== Mus musculus BTB/POZ domain-containing protein 17 (Btbd17) [Q9DB72] ==

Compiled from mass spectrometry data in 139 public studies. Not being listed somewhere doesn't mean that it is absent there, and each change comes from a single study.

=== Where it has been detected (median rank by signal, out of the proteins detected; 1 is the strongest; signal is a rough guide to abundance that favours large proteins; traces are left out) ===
• cerebral microvessels; no. 220 of 2300 (1 study)
• astrocytes; no. 740 of 6200 (1 study)
• midbrain; no. 800 of 5100 (1 study)
• thalamus; no. 1100 of 5200 (2 studies, 760 to 1400)
• frontal cortex; no. 1200 of 5400 (2 studies, 840 to 1500)
• corpus callosum; no. 1200 of 5100 (2 studies, 850 to 1600)
• cerebellum; no. 1100 of 3600 (11 studies, middle half 670 to 1200)
• hypothalamus; no. 1600 of 6200 (6 studies, 180 to 2500)
• striatum; no. 1500 of 5700 (7 studies, 500 to 2700)
• dentate gyrus; no. 1300 of 3800 (2 studies, 1300 to 1400)
• cerebral cortex; no. 1700 of 5000 (13 studies, middle half 1400 to 2500)
• spinal cord; no. 1400 of 3500 (3 studies, 1400 to 2300)
• brain; no. 1800 of 5200 (40 studies, middle half 1400 to 2100)
• nucleus accumbens; no. 1900 of 5400 (1 study)
• hippocampus; no. 1900 of 4800 (31 studies, middle half 1600 to 2200)
• cortex; no. 1500 of 2500 (3 studies, 770 to 1500)
• prefrontal cortex; no. 2400 of 5600 (4 studies, 2300 to 2700)
• quadriceps muscle; no. 2400 of 4000 (1 study)
• spinal cord stem cell cultures; no. 3400 of 7700 (1 study)
• ventral tegmental area; no. 2200 of 3200 (1 study)
• neural progenitor cells; no. 3300 of 6300 (1 study)
• microglia; no. 3500 of 6800 (4 studies, 2800 to 5900)
• retina; no. 3500 of 5800 (1 study)
• forebrain; no. 5000 of 7600 (1 study)
• embryonic stem cells; no. 4900 of 7200 (1 study)
• hippocampal neurons; no. 5500 of 8000 (1 study)

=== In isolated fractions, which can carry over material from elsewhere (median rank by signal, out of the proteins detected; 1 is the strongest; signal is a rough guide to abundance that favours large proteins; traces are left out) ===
• MIN6 cells, extracellular vesicles; no. 130 of 1100 (1 study)
• cerebral cortex, synaptosomes; no. 940 of 8100 (1 study)
• forebrain, integral membranes; no. 460 of 1900 (1 study)
• brain, membranes; no. 760 of 3900 (3 studies, 660 to 880)
• cerebellum, synaptic membranes; no. 700 of 3000 (1 study)
• striatum, synaptosomes; no. 1100 of 7800 (1 study)
• frontal cortex, synaptosomes; no. 760 of 2800 (1 study)
• hippocampus, synaptosomes; no. 1300 of 8100 (1 study)
• cerebral cortex, cytosol; no. 1400 of 8200 (1 study)
• hippocampus, cytosol; no. 2200 of 7800 (1 study)
• brain microvessels, microvascular fragments; no. 2600 of 9100 (1 study)

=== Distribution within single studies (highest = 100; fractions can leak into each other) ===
• brain 100, kidney 19, liver 9
• cerebellum 100, cerebral cortex 43, hippocampus 40
• brain 100, liver 15, kidney 14
• brain 100, small intestine 18, kidney 12, large intestine 7
• dorsal spinal cord 100, dorsal root ganglion 3
• tectum 100, striatum 74, cerebellum 66, frontal cortex 45, down to hippocampus 29

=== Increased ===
• 4 weeks vs 1 week of age [brain of C57BL/6J mice]: 4.4× (n=9)
• Cstb knockout vs wild type [cerebellar synaptosomes of postnatal day 14 mice]: 1.5× (n=5)

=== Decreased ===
• E17 vs E15.5 [polysome fraction from neocortex of CD-1 mice]: 2.7× (n=3)

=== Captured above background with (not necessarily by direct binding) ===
• photosensitizer compound 2 vs control compound [cerebellum homogenates of 5-week-old mice]: 7.5× (n=3)

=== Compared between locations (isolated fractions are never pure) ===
• isolated brain endothelial cells vs full brain tissue [Mus musculus]: 6.9× lower (n=4)
• cerebellum vs hippocampus, males [Mus musculus synaptic membranes]: 2.4× higher (n=4)
• dorsal spinal cord vs dorsal root ganglia [Mus musculus]: 38× higher (n=6)
• hippocampus vs cerebral cortex [Mus musculus]: 1.6× lower (n=16)
• kidney vs brain [Mus musculus]: 5.4× lower (n=2)
• kidney vs brain [Mus musculus]: 7.1× lower (n=2)
• liver vs brain [Mus musculus]: 11× lower (n=2)
• liver vs brain [Mus musculus]: 6.8× lower (n=2)